# LOC100282551 (UDP-N-acetylglucosamine diphosphorylase 2), Zea mays

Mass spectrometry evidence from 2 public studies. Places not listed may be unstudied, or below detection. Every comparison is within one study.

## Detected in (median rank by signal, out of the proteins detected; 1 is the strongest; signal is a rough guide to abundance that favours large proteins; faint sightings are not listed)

* root — rank 1200 of 5200 (1 study)
* leaf — rank 880 of 1500 (1 study)

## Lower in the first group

* PEG osmotic stress vs control in sensitive line, in leaves of popcorn maize seedlings of the osmotic-sensitive inbred line 1877-3: 3.1-fold (n=3)
* drought (40% field capacity) vs ambient moisture (80% field capacity), both with autoclaved inoculum, in roots of greenhouse-grown maize plants inoculated with Andropogon virginicus soil rhizobiota: 2.2-fold (n=3)